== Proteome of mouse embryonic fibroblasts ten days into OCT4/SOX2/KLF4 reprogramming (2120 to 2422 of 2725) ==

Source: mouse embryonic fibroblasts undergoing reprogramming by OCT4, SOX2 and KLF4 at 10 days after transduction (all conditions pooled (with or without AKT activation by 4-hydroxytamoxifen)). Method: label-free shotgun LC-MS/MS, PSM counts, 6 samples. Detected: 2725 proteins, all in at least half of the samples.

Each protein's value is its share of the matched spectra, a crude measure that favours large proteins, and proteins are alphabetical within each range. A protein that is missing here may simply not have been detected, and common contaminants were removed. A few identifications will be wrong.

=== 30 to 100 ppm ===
Gene,Protein
Abat,"4-aminobutyrate aminotransferase, mitochondrial"
Abcb1b,ATP-dependent translocase ABCB1
Abhd12,Lysophosphatidylserine lipase ABHD12
Acsbg1,Long-chain-fatty-acid--CoA ligase ACSBG1
Acss2,"Acetyl-coenzyme A synthetase, cytoplasmic"
Actr10,Actin-related protein 10
Adam10,Disintegrin and metalloproteinase domain-containing protein 10
Adam9,Disintegrin and metalloproteinase domain-containing protein 9
Ado,2-aminoethanethiol dioxygenase
Adrm1,Proteasomal ubiquitin receptor ADRM1
Adss1,Adenylosuccinate synthetase isozyme 1
Afg2a,ATPase family gene 2 protein homolog A
Agfg2,Arf-GAP domain and FG repeat-containing protein 2
Akr7a2,Aflatoxin B1 aldehyde reductase member 2
Akt1s1,Proline-rich AKT1 substrate 1
Amdhd2,N-acetylglucosamine-6-phosphate deacetylase
Anapc1,Anaphase-promoting complex subunit 1
Anapc5,Anaphase-promoting complex subunit 5
Ankrd13a,Ankyrin repeat domain-containing protein 13A
Ano10,Anoctamin-10
Ap1s1,AP-1 complex subunit sigma-1A
Ap1s2,AP-1 complex subunit sigma-2
Apmap,Adipocyte plasma membrane-associated protein
Appl1,DCC-interacting protein 13-alpha
Aqr,RNA helicase aquarius
Arfgap1,ADP-ribosylation factor GTPase-activating protein 1
Arhgef7,Rho guanine nucleotide exchange factor 7
Arpc5l,Actin-related protein 2/3 complex subunit 5-like protein
Arsa,Arylsulfatase A
Asap1,"Arf-GAP with SH3 domain, ANK repeat and PH domain-containing protein 1"
Aspa,Aspartoacylase
Atp6ap1,V-type proton ATPase subunit S1
Atp6v1d,V-type proton ATPase subunit D
Atp6v1f,V-type proton ATPase subunit F
Bag2,BAG family molecular chaperone regulator 2
Bak1,Bcl-2 homologous antagonist/killer
Bcr,Breakpoint cluster region protein
Bgn,Biglycan
Bola2,BolA-like protein 2
Bpnt2,"Golgi-resident adenosine 3',5'-bisphosphate 3'-phosphatase"
Brcc3,Lys-63-specific deubiquitinase BRCC36
C4b,Complement C4-B
Cab39l,Calcium-binding protein 39-like
Capn6,Calpain-6
Cask,Peripheral plasma membrane protein CASK
Casp8,Caspase-8
Ccdc22,Coiled-coil domain-containing protein 22
Cd2ap,CD2-associated protein
Cdc16,Cell division cycle protein 16 homolog
Cdc23,Cell division cycle protein 23 homolog
Cdc42bpb,Serine/threonine-protein kinase MRCK beta
Cdc73,Parafibromin
Cdk5rap3,CDK5 regulatory subunit-associated protein 3
Ceacam1,Cell adhesion molecule CEACAM1
Celf2,CUGBP Elav-like family member 2
Chmp2b,Charged multivesicular body protein 2b
Chp1,Calcineurin B homologous protein 1
Cirbp,Cold-inducible RNA-binding protein
Cisd2,CDGSH iron-sulfur domain-containing protein 2
Clip1,CAP-Gly domain-containing linker protein 1
Clptm1,Putative lipid scramblase CLPTM1
Cnn1,Calponin-1
Cnp,"2',3'-cyclic-nucleotide 3'-phosphodiesterase"
Commd9,COMM domain-containing protein 9
Cops7b,COP9 signalosome complex subunit 7b
Copz2,Coatomer subunit zeta-2
Coq9,"Ubiquinone biosynthesis protein COQ9, mitochondrial"
Cpsf7,Cleavage and polyadenylation specificity factor subunit 7
Cpt1b,"Carnitine O-palmitoyltransferase 1, muscle isoform"
Creg1,Protein CREG1
Csk,Tyrosine-protein kinase CSK
Csnk1a1,Casein kinase I isoform alpha
Cstf3,Cleavage stimulation factor subunit 3
Ctnnbl1,Beta-catenin-like protein 1
Ctps2,CTP synthase 2
Cul2,Cullin-2
Cyb5b,Cytochrome b5 type B
Cyria,CYFIP-related Rac1 interactor A
Ddi2,Protein DDI1 homolog 2
Ddx42,ATP-dependent RNA helicase DDX42
Degs1,Sphingolipid delta(4)-desaturase DES1
Dennd10,DENN domain-containing protein 10
Denr,Density-regulated protein
Dhrs7b,Dehydrogenase/reductase SDR family member 7B
Dis3l2,DIS3-like exonuclease 2
Dnaja3,"DnaJ homolog subfamily A member 3, mitochondrial"
Dnajb6,DnaJ homolog subfamily B member 6
Dnmt1,DNA (cytosine-5)-methyltransferase 1
Dtx3l,E3 ubiquitin-protein ligase DTX3L
Eef1e1,Eukaryotic translation elongation factor 1 epsilon-1
Eif2b1,Translation initiation factor eIF2B subunit alpha
Elp1,Elongator complex protein 1
Emc8,ER membrane protein complex subunit 8
Eml2,Echinoderm microtubule-associated protein-like 2
Eml5,Echinoderm microtubule-associated protein-like 5
Enah,Protein enabled homolog
Ensa,Alpha-endosulfine
Ergic2,Endoplasmic reticulum-Golgi intermediate compartment protein 2
Fam3c,Protein FAM3C
Fdx1,"Adrenodoxin, mitochondrial"
Fhl2,Four and a half LIM domains protein 2
Fxr2,RNA-binding protein FXR2
Fyco1,FYVE and coiled-coil domain-containing protein 1
Gabpa,GA-binding protein alpha chain
Get4,Golgi to ER traffic protein 4 homolog
Gfus,GDP-L-fucose synthase
Gga1,ADP-ribosylation factor-binding protein GGA1
Gigyf2,GRB10-interacting GYF protein 2
Glipr2,Golgi-associated plant pathogenesis-related protein 1
Glrx5,"Glutaredoxin-related protein 5, mitochondrial"
Gm2a,Ganglioside GM2 activator
Gng10,Guanine nucleotide-binding protein G(I)/G(S)/G(O) subunit gamma-10
Gnl1,Guanine nucleotide-binding protein-like 1
Golga3,Golgin subfamily A member 3
Golga5,Golgin subfamily A member 5
Golph3,Golgi phosphoprotein 3
Gsr,"Glutathione reductase, mitochondrial"
Gstz1,Maleylacetoacetate isomerase
Gtpbp4,GTP-binding protein 4
Gys1,"Glycogen [starch] synthase, muscle"
Hagh,"Hydroxyacylglutathione hydrolase, mitochondrial"
Heatr5a,HEAT repeat-containing protein 5A
Hebp1,Heme-binding protein 1
Hikeshi,Protein Hikeshi
Hint2,Adenosine 5'-monophosphoramidase HINT2
Homer3,Homer protein homolog 3
Hs1bp3,HCLS1-binding protein 3
Hspbp1,Hsp70-binding protein 1
Htatip2,Protein HTATIP2
Htra2,"Serine protease HTRA2, mitochondrial"
Ifi35,Interferon-induced 35 kDa protein homolog
Igfbp3,Insulin-like growth factor-binding protein 3
Irf3,Interferon regulatory factor 3
Itga5,Integrin alpha-5
Kif2a,Kinesin-like protein KIF2A
Kif3a,Kinesin-like protein KIF3A
Lamtor5,Ragulator complex protein LAMTOR5
Limd2,LIM domain-containing protein 2
Lipa,Lysosomal acid lipase/cholesteryl ester hydrolase
Lsm4,U6 snRNA-associated Sm-like protein LSm4
Lss,Lanosterol synthase
Lyar,Cell growth-regulating nucleolar protein
Mad2l1,Mitotic spindle assembly checkpoint protein MAD2A
Magt1,Dolichyl-diphosphooligosaccharide--protein glycosyltransferase subunit MAGT1
Map2k4,Dual specificity mitogen-activated protein kinase kinase 4
Map4k4,Mitogen-activated protein kinase kinase kinase kinase 4
Mapk8ip3,C-Jun-amino-terminal kinase-interacting protein 3
Mapre2,Microtubule-associated protein RP/EB family member 2
Mbd3,Methyl-CpG-binding domain protein 3
Mccc1,"Methylcrotonoyl-CoA carboxylase subunit alpha, mitochondrial"
Mccc2,"Methylcrotonoyl-CoA carboxylase beta chain, mitochondrial"
Mcub,"Calcium uniporter regulatory subunit MCUb, mitochondrial"
Me2,"NAD-dependent malic enzyme, mitochondrial"
Mia3,Transport and Golgi organization protein 1 homolog
Micos13,MICOS complex subunit MIC13
Mmp14,Matrix metalloproteinase-14
Mms19,MMS19 nucleotide excision repair protein homolog
Mospd2,Motile sperm domain-containing protein 2
Mpst,3-mercaptopyruvate sulfurtransferase
Mrpl12,Large ribosomal subunit protein bL12m
Mrps35,Small ribosomal subunit protein mS35
Msh6,DNA mismatch repair protein Msh6
Mtco1,Cytochrome c oxidase subunit 1
Mtnd4,NADH-ubiquinone oxidoreductase chain 4
Mtor,Serine/threonine-protein kinase mTOR
Mtx2,Metaxin-2
Mvd,Diphosphomevalonate decarboxylase
Mvk,Mevalonate kinase
Naa25,"N-alpha-acetyltransferase 25, NatB auxiliary subunit"
Naa50,N-alpha-acetyltransferase 50
Naprt,Nicotinate phosphoribosyltransferase
Ncam1,Neural cell adhesion molecule 1
Ndufa12,NADH dehydrogenase [ubiquinone] 1 alpha subcomplex subunit 12
Ndufa6,NADH dehydrogenase [ubiquinone] 1 alpha subcomplex subunit 6
Ndufb3,NADH dehydrogenase [ubiquinone] 1 beta subcomplex subunit 3
Ndufb4,NADH dehydrogenase [ubiquinone] 1 beta subcomplex subunit 4
Necap1,Adaptin ear-binding coat-associated protein 1
Nedd8,Ubiquitin-like protein NEDD8
Nelfb,Negative elongation factor B
Nemf,Ribosome quality control complex subunit NEMF
Nf1,Neurofibromin
Nfkb1,Nuclear factor NF-kappa-B p105 subunit
Nhp2,H/ACA ribonucleoprotein complex subunit 2
Nisch,Nischarin
Nqo2,Ribosyldihydronicotinamide dehydrogenase [quinone]
Nudt10,Diphosphoinositol polyphosphate phosphohydrolase 3-alpha
Nup133,Nuclear pore complex protein Nup133
Nup188,Nucleoporin NUP188
Nup35,Nucleoporin NUP35
Oas1a,2'-5'-oligoadenylate synthase 1A
Ogt,UDP-N-acetylglucosamine--peptide N-acetylglucosaminyltransferase 110 kDa subunit
Optn,Optineurin
Osbpl9,Oxysterol-binding protein-related protein 9
Papss2,Bifunctional 3'-phosphoadenosine 5'-phosphosulfate synthase 2
Parvb,Beta-parvin
Pcca,"Propionyl-CoA carboxylase alpha chain, mitochondrial"
Pccb,"Propionyl-CoA carboxylase beta chain, mitochondrial"
Pcnp,PEST proteolytic signal-containing nuclear protein
Pex19,Peroxisomal biogenesis factor 19
Pfdn1,Prefoldin subunit 1
Pgap1,GPI inositol-deacylase
Pgm5,Phosphoglucomutase-like protein 5
Pi4ka,Phosphatidylinositol 4-kinase alpha
Pigt,GPI-anchor transamidase component PIGT
Pip4p2,"Type 2 phosphatidylinositol 4,5-bisphosphate 4-phosphatase"
Pkn1,Serine/threonine-protein kinase N1
Plcl1,Inactive phospholipase C-like protein 1
Pld3,5'-3' exonuclease PLD3
Plin2,Perilipin-2
Plrg1,Pleiotropic regulator 1
Pml,Protein PML
Poldip2,Polymerase delta-interacting protein 2
Polr2h,"DNA-directed RNA polymerases I, II, and III subunit RPABC3"
Ppp1r18,Phostensin
Ppp1r8,Nuclear inhibitor of protein phosphatase 1
Ppp3r1,Calcineurin subunit B type 1
Ppp4r3b,Serine/threonine-protein phosphatase 4 regulatory subunit 3B
Ppp6c,Serine/threonine-protein phosphatase 6 catalytic subunit
Preb,Guanine nucleotide-exchange factor SEC12
Prpf4,U4/U6 small nuclear ribonucleoprotein Prp4
Prpsap1,Phosphoribosyl pyrophosphate synthase-associated protein 1
Psmd10,26S proteasome non-ATPase regulatory subunit 10
Pter,N-acetyltaurine hydrolase
Ptp4a2,Protein tyrosine phosphatase type IVA 2
Ptprb,Receptor-type tyrosine-protein phosphatase beta
Pum1,Pumilio homolog 1
Pym1,Partner of Y14 and mago
Rab31,Ras-related protein Rab-31
Rab32,Ras-related protein Rab-32
Rab3gap1,Rab3 GTPase-activating protein catalytic subunit
Rbm17,Splicing factor 45
Rbms1,"RNA-binding motif, single-stranded-interacting protein 1"
Rbms2,"RNA-binding motif, single-stranded-interacting protein 2"
Rrm2,Ribonucleoside-diphosphate reductase subunit M2
Sap18,Histone deacetylase complex subunit SAP18
Sart1,U4/U6.U5 tri-snRNP-associated protein 1
Scamp3,Secretory carrier-associated membrane protein 3
Sec62,Translocation protein SEC62
Sel1l,Protein sel-1 homolog 1
Selenof,Selenoprotein F
Serpinb8,Serpin B8
Sigmar1,Sigma non-opioid intracellular receptor 1
Sirt2,NAD-dependent protein deacetylase sirtuin-2
Slc35b1,Solute carrier family 35 member B1
Smap1,Stromal membrane-associated protein 1
Smarcb1,SWI/SNF-related matrix-associated actin-dependent regulator of chromatin subfamily B member 1
Snrpc,U1 small nuclear ribonucleoprotein C
Soat1,Sterol O-acyltransferase 1
Sptlc1,Serine palmitoyltransferase 1
Sqstm1,Sequestosome-1
Src,Proto-oncogene tyrosine-protein kinase Src
Srp19,Signal recognition particle 19 kDa protein
Srpk1,SRSF protein kinase 1
Stag2,Cohesin subunit SA-2
Stard9,StAR-related lipid transfer protein 9
Stat6,Signal transducer and transcription activator 6
Stau1,Double-stranded RNA-binding protein Staufen homolog 1
Sting1,Stimulator of interferon genes protein
Ston1,Stonin-1
Strip1,Striatin-interacting protein 1
Strn,Striatin
Stub1,E3 ubiquitin-protein ligase CHIP
Stx4,Syntaxin-4
Sumo1,Small ubiquitin-related modifier 1
Syap1,Synapse-associated protein 1
Syne3,Nesprin-3
Tap1,Antigen peptide transporter 1
Tbce,Tubulin-specific chaperone E
Tbl1x,F-box-like/WD repeat-containing protein TBL1X
Tbl1xr1,F-box-like/WD repeat-containing protein TBL1XR1
Tex10,Testis-expressed protein 10
Tmed1,Transmembrane emp24 domain-containing protein 1
Tmem106b,Transmembrane protein 106B
Tmem119,Transmembrane protein 119
Tmem30a,Cell cycle control protein 50A
Tmem35a,Novel acetylcholine receptor chaperone
Tmlhe,"Trimethyllysine dioxygenase, mitochondrial"
Tmtc3,Protein O-mannosyl-transferase TMTC3
Tnfaip8,Tumor necrosis factor alpha-induced protein 8
Tram1,Translocating chain-associated membrane protein 1
Trim47,E3 ubiquitin-protein ligase TRIM47
Tspan14,Tetraspanin-14
Ttc1,Tetratricopeptide repeat protein 1
U2surp,U2 snRNP-associated SURP motif-containing protein
Ubap2,Ubiquitin-associated protein 2
Ube2c,Ubiquitin-conjugating enzyme E2 C
Ube3a,Ubiquitin-protein ligase E3A
Usp24,Ubiquitin carboxyl-terminal hydrolase 24
Vamp4,Vesicle-associated membrane protein 4
Vat1l,Synaptic vesicle membrane protein VAT-1 homolog-like
Vcam1,Vascular cell adhesion protein 1
Vps16,Vacuolar protein sorting-associated protein 16 homolog
Vps52,Vacuolar protein sorting-associated protein 52 homolog
Vti1b,Vesicle transport through interaction with t-SNAREs homolog 1B
Vwa8,von Willebrand factor A domain-containing protein 8
Wdr26,WD repeat-containing protein 26
Wdr5,WD repeat-containing protein 5
Wdr77,Methylosome protein WDR77
Yif1b,Protein YIF1B
Yme1l1,ATP-dependent zinc metalloprotease YME1L1
Zfp36l1,mRNA decay activator protein ZFP36L1
Zpr1,Zinc finger protein ZPR1
Zranb2,Zinc finger Ran-binding domain-containing protein 2